== Centrosomal protein of 76 kDa (Cep76) in Mus musculus [Q0VEJ0] ==

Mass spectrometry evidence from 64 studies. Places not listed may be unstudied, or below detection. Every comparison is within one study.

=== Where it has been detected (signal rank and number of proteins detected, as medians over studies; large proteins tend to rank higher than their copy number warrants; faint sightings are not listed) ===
cerebellum — rank 1000 of 4500 (10 studies, middle half 790 to 1200)
late 1-cell embryo — rank 1200 of 5200 (2 studies, 970 to 1400)
late 2-cell embryo — rank 1300 of 5200 (2 studies, 1200 to 1400)
Purkinje cells — rank 1100 of 2600 (1 study)
MII oocytes — rank 1700 of 5200 (2 studies, 980 to 2500)
reticulocytes — rank 1400 of 2000 (1 study)
somites — rank 2900 of 7500 (1 study)
brain — rank 2900 of 6700 (13 studies, middle half 2500 to 3200)
anterior presomitic mesoderm — rank 3100 of 7500 (1 study)
spleen — rank 3500 of 8100 (4 studies, 3200 to 5500)
embryonic stem cells — rank 3500 of 7300 (2 studies, 3400 to 3500)
posterior presomitic mesoderm — rank 3500 of 7400 (1 study)
bone marrow — rank 3800 of 7600 (2 studies, 3400 to 4200)
hippocampus — rank 3600 of 6400 (2 studies, 2300 to 4900)
spermatocytes — rank 3900 of 7000 (1 study)
liver — rank 4300 of 8100 (2 studies, 3500 to 5000)
kidney — rank 4300 of 8200 (2 studies, 3800 to 4900)
retina — rank 4100 of 6700 (2 studies, 3300 to 4900)
small cell lung cancer cells — rank 3900 of 5700 (1 study)
B16-F10 cells — rank 4600 of 7400 (1 study)
IMG microglial cells — rank 4800 of 7800 (2 studies, 4000 to 5600)
round spermatids — rank 4600 of 7000 (1 study)
colon — rank 5300 of 8800 (1 study)
CD4+ T cells — rank 4800 of 7100 (1 study)
MIN6 cells — rank 5500 of 8300 (1 study)
testis — rank 6000 of 9500 (2 studies, 5700 to 6400)
blood progenitor cells — rank 5600 of 8300 (1 study)
hepatoma cells — rank 5900 of 8600 (1 study)

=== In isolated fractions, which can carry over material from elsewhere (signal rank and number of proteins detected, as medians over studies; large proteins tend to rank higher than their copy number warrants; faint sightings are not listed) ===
cerebellum, synaptic membranes — rank 710 of 3000 (1 study)

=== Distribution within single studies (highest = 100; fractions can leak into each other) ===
brain 100, liver 22, kidney 19
brain 100, kidney 36, liver 33
cerebellum 100

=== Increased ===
primary B cells from mouse lymph nodes; activated vs naive: 1.7x (n=3)
brain of C57BL/6J mice; 4 weeks vs 1 week of age: quantified only in 4 weeks (n=9)
primary CD4+ T cells from mice transduced with an empty vector; CD3/CD28 activation for 48 h vs non-stimulated, empty vector: 1.6x (n=4)
CD8+ T cells from wild-type mice; CD3/CD28 stimulation for 48 h vs not stimulated, Foxk1 knockout: 1.5x (n=4)
mouse embryonic stem cells (E14TG2a) differentiated towards epiblast-like cells; 48 h of epiblast-like cell induction vs untreated: 2.3x (n=4)
mouse embryonic stem cells (E14TG2a) differentiated towards epiblast-like cells; 72 h of epiblast-like cell induction vs untreated: 1.9x (n=4)
Lin-negative leukemia stem cells sorted from spleens of leukemic mice; Slc6a6 (TauT) knockout vs wild type: 1.6x (n=5)

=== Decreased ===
splenic CD23+ B cells from mice, purified and stimulated in vitro; TLR9 ligand added vs none, in Rock1 knockout B cells stimulated with anti-IgM and anti-CD40: 1.6x (n=4)
B cells purified from lymph nodes of adult C57BL/6 mice; anti-CD40 (40 h) vs naive: quantified only in naive (n=3)
B cells purified from lymph nodes of adult C57BL/6 mice; anti-IgM + anti-CD40 + IL-4 (40 h) vs naive: 1.5x (n=3)
membrane fraction of bone marrow cells from INR leukemic mice co-cultured with bone marrow endothelial cells; Compound 27 Elovl1 inhibitor (7 days) vs vehicle: 2x (n=3)
mouse EPP2 pancreatic cancer cells with doxycycline-induced Cas9; 50 nM rapamycin (40 h) vs DMSO in Ctu1 knockout cells: 1.7x (n=5)
mouse EPP2 pancreatic cancer cells with doxycycline-induced Cas9; 50 nM rapamycin (40 h) vs DMSO in Elp3 knockout cells: 1.6x (n=5)
mouse Hepa1-6 hepatoma cells; 6-AN/Cys@ZIF-8 (24 h) vs untreated: 1.5x (n=4)
mouse MBEC4 brain microvascular endothelial cells; low arginine vs normal arginine medium, both with DMSO: 1.8x (n=3)
mouse oocytes and preimplantation embryos; morula vs 8-cell embryo: 2.9x (n=3)
spleen of C57BL/6J mice; 4 weeks vs 1 week of age: 2.3x (n=10)
spleen of C57BL/6J mice; 8 weeks vs 4 weeks of age: 1.9x (n=10)

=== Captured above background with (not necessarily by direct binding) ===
biotinylated proteins captured from hippocampal CA1 pyramidal neurons of mice; PSD95 intrabody-TurboID vs control TurboID, AppNL-G-F mice, 6 months: quantified only in APP 6m PSD95 (n=4)
biotinylated proteins captured from hippocampal CA1 of mice; PSD95-TurboID in stratum oriens vs control TurboID: quantified only in Stratum oriens (n=4)

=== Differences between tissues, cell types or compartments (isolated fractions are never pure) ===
Mus musculus synaptic membranes; cerebellum vs hippocampus, males: 17x higher (n=4)
Mus musculus; cerebellum vs frontal cortex: quantified only in Cerebellum (n=8)
Mus musculus; kidney vs brain: 5.3x lower (n=2)
Mus musculus; kidney vs brain: 2.8x lower (n=2)
Mus musculus; liver vs brain: 4.5x lower (n=2)
Mus musculus; liver vs brain: 3x lower (n=2)

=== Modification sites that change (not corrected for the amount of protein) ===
S83 phosphorylation (Q0VEJ0): mouse Ba/F3 cells expressing FLT3-ITD with the insertion in the juxtamembrane domain; quizartinib (24 h) vs untreated: 1.7x lower (n=4)